## MTHFD1L (Formyltetrahydrofolate synthetase) in Canis lupus

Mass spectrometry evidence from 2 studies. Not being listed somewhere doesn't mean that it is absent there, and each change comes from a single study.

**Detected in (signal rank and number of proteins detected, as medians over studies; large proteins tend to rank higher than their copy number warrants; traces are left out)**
MDCK cells (Canis lupus familiaris with Influenza A virus); no. 740 of 1300 (1 study)
SI-6 cells (Canis lupus familiaris with Influenza A virus); no. 870 of 1300 (1 study)
endothelial colony-forming cells; no. 2600 of 7200 (1 study)